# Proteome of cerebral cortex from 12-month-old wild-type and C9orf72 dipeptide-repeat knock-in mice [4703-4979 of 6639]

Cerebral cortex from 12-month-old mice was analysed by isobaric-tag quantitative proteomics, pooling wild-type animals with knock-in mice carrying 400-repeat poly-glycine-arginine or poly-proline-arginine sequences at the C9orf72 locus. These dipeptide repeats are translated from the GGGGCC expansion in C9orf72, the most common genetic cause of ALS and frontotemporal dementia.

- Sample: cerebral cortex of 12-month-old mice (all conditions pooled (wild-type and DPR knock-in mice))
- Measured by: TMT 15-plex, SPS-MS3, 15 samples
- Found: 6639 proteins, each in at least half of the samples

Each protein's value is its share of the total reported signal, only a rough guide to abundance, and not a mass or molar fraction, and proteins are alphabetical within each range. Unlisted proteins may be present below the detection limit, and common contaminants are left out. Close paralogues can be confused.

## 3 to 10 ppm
gene	name
Aagab	Alpha- and gamma-adaptin-binding protein p34
Abcg1	ATP-binding cassette sub-family G member 1
Abhd3	Phospholipase ABHD3
Actbl2	Beta-actin-like protein 2
Adam9	Disintegrin and metalloproteinase domain-containing protein 9
Agbl4	Cytosolic carboxypeptidase 6
Ahsa2	Activator of 90 kDa heat shock protein ATPase homolog 2
Alg5	Dolichyl-phosphate beta-glucosyltransferase
Amfr	E3 ubiquitin-protein ligase AMFR
Amt	Aminomethyltransferase, mitochondrial
Ano3	Anoctamin-3
Anp32b	Acidic leucine-rich nuclear phosphoprotein 32 family member B
Apbb1ip	Amyloid beta A4 precursor protein-binding family B member 1-interacting protein
Arhgap33	Rho GTPase-activating protein 33
Arhgef10l	Rho guanine nucleotide exchange factor 10-like protein
Arhgef6	Rho guanine nucleotide exchange factor 6
Arl5a/Arl5b	ADP-ribosylation factor-like protein 5A
Ash2l	Set1/Ash2 histone methyltransferase complex subunit ASH2
Atg4c	Cysteine protease ATG4C
Atg9a	Autophagy-related protein 9A
Baalc	Brain and acute leukemia cytoplasmic protein
Bicd1	Protein bicaudal D homolog 1
Bin2	Bridging integrator 2
Bnip3l	BCL2/adenovirus E1B 19 kDa protein-interacting protein 3-like
Bod1l	Biorientation of chromosomes in cell division protein 1-like 1
Bola2	BolA-like protein 2
Brinp3	BMP/retinoic acid-inducible neural-specific protein 3
C4b	Complement C4-B
Ca10	Carbonic anhydrase-related protein 10
Cacul1	CDK2-associated and cullin domain-containing protein 1
Casp3	Caspase-3
Ccdc12	Coiled-coil domain-containing protein 12
Cd2ap	CD2-associated protein
Cdh12	Cadherin-12
Cdk5r2	Cyclin-dependent kinase 5 activator 2
Cds1	Phosphatidate cytidylyltransferase 1
Celf3	CUGBP Elav-like family member 3
Cfap20	Cilia- and flagella-associated protein 20
Cfb	Complement factor B
Chadl	Chondroadherin-like protein
Chd5	Chromodomain-helicase-DNA-binding protein 5
Ciao3	Cytosolic iron-sulfur assembly component 3
Clcn4	H(+)/Cl(-) exchange transporter 4
Cldn10	Claudin-10
Cmc4	Cx9C motif-containing protein 4
Cmtm4	CKLF-like MARVEL transmembrane domain-containing protein 4
Cobll1	Cordon-bleu protein-like 1
Coch	Cochlin
Cog8	Conserved oligomeric Golgi complex subunit 8
Col1a2	Collagen alpha-2(I) chain
Cox4i2	Cytochrome c oxidase subunit 4 isoform 2, mitochondrial
Cpsf2	Cleavage and polyadenylation specificity factor subunit 2
Crnkl1	Crooked neck-like protein 1
Crppa	D-ribitol-5-phosphate cytidylyltransferase
Ctu2	Cytoplasmic tRNA 2-thiolation protein 2
Cutc	Copper homeostasis protein cutC homolog
Cux1	Homeobox protein cut-like 1
Cyp4x1	Cytochrome P450 4X1
Dcaf5	DDB1- and CUL4-associated factor 5
Dcun1d3	DCN1-like protein 3
Dda1	DET1- and DDB1-associated protein 1
Ddx20	Probable ATP-dependent RNA helicase DDX20
Ddx50	ATP-dependent RNA helicase DDX50
Diablo	Diablo IAP-binding mitochondrial protein
Dixdc1	Dixin
Dmap1	DNA methyltransferase 1-associated protein 1
Dnajb5	DnaJ homolog subfamily B member 5
Dner	Delta and Notch-like epidermal growth factor-related receptor
Dnlz	DNL-type zinc finger protein
Dpy19l1	Protein C-mannosyl-transferase DPY19L1
Drap1	Dr1-associated corepressor
Drp2	Dystrophin-related protein 2
Dtnb	Dystrobrevin beta
Dusp15	Dual specificity protein phosphatase 15
Dynlt3	Dynein light chain Tctex-type 3
Elapor1	Endosome/lysosome-associated apoptosis and autophagy regulator 1
Entpd5	Ectonucleoside triphosphate diphosphohydrolase 5
Eogt	EGF domain-specific O-linked N-acetylglucosamine transferase
Epha5	Ephrin type-A receptor 5
Erap1	Endoplasmic reticulum aminopeptidase 1
Erbb4	Receptor tyrosine-protein kinase erbB-4
Fam117b	Protein FAM117B
Fbxl17	F-box/LRR-repeat protein 17
Fez1	Fasciculation and elongation protein zeta-1
Focad	Focadhesin
Foxp1	Forkhead box protein P1
Frmd5	FERM domain-containing protein 5
Gabra5	Gamma-aminobutyric acid receptor subunit alpha-5
Gadd45gip1	Large ribosomal subunit protein mL64
Gar1	H/ACA ribonucleoprotein complex subunit 1
Gba1	Lysosomal acid glucosylceramidase
Gfra1	GDNF family receptor alpha-1
Gjb6	Gap junction beta-6 protein
Glcci1	Glucocorticoid-induced transcript 1 protein
Gls2	Glutaminase liver isoform, mitochondrial
Gne	Bifunctional UDP-N-acetylglucosamine 2-epimerase/N-acetylmannosamine kinase
Gpr107	Protein GPR107
Gpr37	Prosaposin receptor GPR37
Gramd1a	Protein Aster-A
Gtf3c1	General transcription factor 3C polypeptide 1
Gtf3c2	General transcription factor 3C polypeptide 2
Hlcs	Biotin--protein ligase
Hook1	Protein Hook homolog 1
Hs2st1	Heparan sulfate 2-O-sulfotransferase 1
Hspa14	Heat shock 70 kDa protein 14
Ighv1-61	Ig heavy chain V region AC38 205.12
Inpp5b	Type II inositol 1,4,5-trisphosphate 5-phosphatase
Inppl1	Phosphatidylinositol 3,4,5-trisphosphate 5-phosphatase 2
Ipo11	Importin-11
Itfg1	T-cell immunomodulatory protein
Itga7	Integrin alpha-7
Itih2	Inter-alpha-trypsin inhibitor heavy chain H2
Kcnab3	Voltage-gated potassium channel subunit beta-3
Kcnip3	Calsenilin
Kcnn2/Kcnn1	Small conductance calcium-activated potassium channel protein 2
Kcnq3	Potassium voltage-gated channel subfamily KQT member 3
Khdc4	KH homology domain-containing protein 4
Kirrel3	Kin of IRRE-like protein 3
Lamtor5	Ragulator complex protein LAMTOR5
Las1l	Ribosomal biogenesis protein LAS1L
Lemd2	LEM domain-containing protein 2
Lifr	Leukemia inhibitory factor receptor
Lipt2	Octanoyl-[acyl-carrier-protein]:protein N-octanoyltransferase LIPT2, mitochondrial
Lman2l	VIP36-like protein
Lmf1	Lipase maturation factor 1
Lpcat1	Lysophosphatidylcholine acyltransferase 1
Lrrc75a	Leucine-rich repeat-containing protein 75A
Lrrc8d	Volume-regulated anion channel subunit LRRC8D
Lrrfip2	Leucine-rich repeat flightless-interacting protein 2
Lrrn1	Leucine-rich repeat neuronal protein 1
Lysmd1	LysM and putative peptidoglycan-binding domain-containing protein 1
Magt1	Dolichyl-diphosphooligosaccharide--protein glycosyltransferase subunit MAGT1
Man2a2	Alpha-mannosidase 2x
Mapk14	Mitogen-activated protein kinase 14
Max	Protein max
Mcur1	Mitochondrial calcium uniporter regulator 1
Mfap1b/Mfap1a	Microfibrillar-associated protein 1B
Mfn1	Mitofusin-1
Mob1b/Mob1a	MOB kinase activator 1B
Mrpl10	Large ribosomal subunit protein uL10m
Mrpl57	Large ribosomal subunit protein mL63
Mrps11	Small ribosomal subunit protein uS11m
Msh6	DNA mismatch repair protein Msh6
Msmo1	Methylsterol monooxygenase 1
Msto1	Protein misato homolog 1
Mterf2	Transcription termination factor 2, mitochondrial
Mtmr3	Phosphatidylinositol-3,5-bisphosphate 3-phosphatase MTMR3
Mto1	5-taurinomethyluridine-[tRNA] synthase subunit MTO1, mitochondrial
Mtr	Methionine synthase
Mtres1	Mitochondrial transcription rescue factor 1
Naaa	N-acylethanolamine-hydrolyzing acid amidase
Nav3	Neuron navigator 3
Ndufaf6	NADH dehydrogenase (ubiquinone) complex I, assembly factor 6
Necap2	Adaptin ear-binding coat-associated protein 2
Nfat5	Nuclear factor of activated T-cells 5
Nfx1	Transcriptional repressor NF-X1
Nop16	Nucleolar protein 16
Nr2c2	Nuclear receptor subfamily 2 group C member 2
Nrip3	Nuclear receptor-interacting protein 3
Nrp1	Neuropilin-1
Nsg1	Neuronal vesicle trafficking-associated protein 1
Nt5c1a	Cytosolic 5'-nucleotidase 1A
Nubp1	Cytosolic Fe-S cluster assembly factor NUBP1
Nudt18	8-oxo-dGDP phosphatase NUDT18
Parl	Presenilin-associated rhomboid-like protein, mitochondrial
Paxbp1	PAX3- and PAX7-binding protein 1
Pbrm1	Protein polybromo-1
Pbx1	Pre-B-cell leukemia transcription factor 1
Pcbp4	Poly(rC)-binding protein 4
Pcm1	Pericentriolar material 1 protein
Pde8a	High affinity cAMP-specific and IBMX-insensitive 3',5'-cyclic phosphodiesterase 8A
Peak1	Inactive tyrosine-protein kinase PEAK1
Pja1	E3 ubiquitin-protein ligase Praja-1
Pkn1	Serine/threonine-protein kinase N1
Plcxd2	PI-PLC X domain-containing protein 2
Plekhg5	Pleckstrin homology domain-containing family G member 5
Plgrkt	Plasminogen receptor (KT)
Plpp6	Polyisoprenoid diphosphate/phosphate phosphohydrolase PLPP6
Plxdc1	Plexin domain-containing protein 1
Pml	Protein PML
Polr2g	DNA-directed RNA polymerase II subunit RPB7
Polr2i	DNA-directed RNA polymerase II subunit RPB9
Ppm1k	Protein phosphatase Mn(2+)-dependent 1K
Ppp1ca	Serine/threonine-protein phosphatase PP1-alpha catalytic subunit
Ppp1r8	Nuclear inhibitor of protein phosphatase 1
Prex2	Phosphatidylinositol 3,4,5-trisphosphate-dependent Rac exchanger 2 protein
Prkaa1	5'-AMP-activated protein kinase catalytic subunit alpha-1
Psmg2	Proteasome assembly chaperone 2
Ptdss2	Phosphatidylserine synthase 2
Ptk7	Inactive tyrosine-protein kinase 7
Ptprm	Receptor-type tyrosine-protein phosphatase mu
Q8VE95	UPF0598 protein C8orf82 homolog
Rab27a	Ras-related protein Rab-27A
Ranbp10	Ran-binding protein 10
Rassf2	Ras association domain-containing protein 2
Rbbp5	Retinoblastoma-binding protein 5
Rcan2	Calcipressin-2
Retreg3	Reticulophagy regulator 3
Rftn1	Raftlin
Rims4	Regulating synaptic membrane exocytosis protein 4
Riox1	Ribosomal oxygenase 1
Rnf126	E3 ubiquitin-protein ligase RNF126
Rnf7	RING-box protein 2
Rpa1	Replication protein A 70 kDa DNA-binding subunit
Rrm2b	Ribonucleoside-diphosphate reductase subunit M2 B
Rufy2	RUN and FYVE domain-containing protein 2
Rundc3b	RUN domain-containing protein 3B
Ryr3	Ryanodine receptor 3
S100a1	Protein S100-A1
Scaf8	SR-related and CTD-associated factor 8
Scrn2	Secernin-2
Septin10	Septin-10
Sf3b4	Splicing factor 3B subunit 4
Sh3pxd2b	SH3 and PX domain-containing protein 2B
Slc14a1	Urea transporter 1
Slc25a24	Mitochondrial adenyl nucleotide antiporter SLC25A24
Slc29a2	Equilibrative nucleoside transporter 2
Slc43a2	Large neutral amino acids transporter small subunit 4
Slc7a10	Asc-type amino acid transporter 1
Slc7a11	Cystine/glutamate transporter
Slco1c1	Solute carrier organic anion transporter family member 1C1
Slitrk3	SLIT and NTRK-like protein 3
Smim8	Small integral membrane protein 8
Snf8	Vacuolar-sorting protein SNF8
Specc1l	Cytospin-A
Sppl2b	Signal peptide peptidase-like 2B
Ssbp3	Single-stranded DNA-binding protein 3
Sst	Somatostatin
Stag2	Cohesin subunit SA-2
Surf1	Surfeit locus protein 1
Surf4	Surfeit locus protein 4
Sympk	Symplekin
Syvn1	E3 ubiquitin-protein ligase synoviolin
Tax1bp3	Tax1-binding protein 3
Tdrp	Testis development-related protein
Tenm3	Teneurin-3
Tfe3	Transcription factor E3
Tgoln1/Tgoln2	Trans-Golgi network integral membrane protein 1
Tlcd4	TLC domain-containing protein 4
Tmco1	Calcium load-activated calcium channel
Tmed8	Protein TMED8
Tmem143	Transmembrane protein 143
Tmem178a	Transmembrane protein 178A
Tmem230	Transmembrane protein 230
Tmem63b	Mechanosensitive cation channel TMEM63B
Tmub1	Transmembrane and ubiquitin-like domain-containing protein 1
Tnfaip8	Tumor necrosis factor alpha-induced protein 8
Tnip1	TNFAIP3-interacting protein 1
Tox4	TOX high mobility group box family member 4
Trip4	Activating signal cointegrator 1
Trmt1	tRNA (guanine(26)-N(2))-dimethyltransferase
Trmt112	Multifunctional methyltransferase subunit TRM112-like protein
Trmu	Mitochondrial tRNA-specific 2-thiouridylase 1
Tssc4	U5 small nuclear ribonucleoprotein TSSC4
Ttc27	Tetratricopeptide repeat protein 27
Txndc15	Thioredoxin domain-containing protein 15
Tyw5	tRNA wybutosine-synthesizing protein 5
Ube2g1	Ubiquitin-conjugating enzyme E2 G1
Ubl5	Ubiquitin-like protein 5
Uck1	Uridine-cytidine kinase 1
Ulk3	Serine/threonine-protein kinase ULK3
Uros	Uroporphyrinogen-III synthase
Usp12	Ubiquitin carboxyl-terminal hydrolase 12
Vamp4	Vesicle-associated membrane protein 4
Vasn	Vasorin
Vstm2a	V-set and transmembrane domain-containing protein 2A
Wac	WW domain-containing adapter protein with coiled-coil
Wdr33	pre-mRNA 3' end processing protein WDR33
Wwp2	NEDD4-like E3 ubiquitin-protein ligase WWP2
Xpo6	Exportin-6
Ythdc1	YTH domain-containing protein 1
Zmiz2/Zmiz1	Zinc finger MIZ domain-containing protein 2
Znf22	Zinc finger protein 22
Znf385a	Zinc finger protein 385A
Znf428	Zinc finger protein 428
Znf598	E3 ubiquitin-protein ligase ZNF598
Zw10	Centromere/kinetochore protein zw10 homolog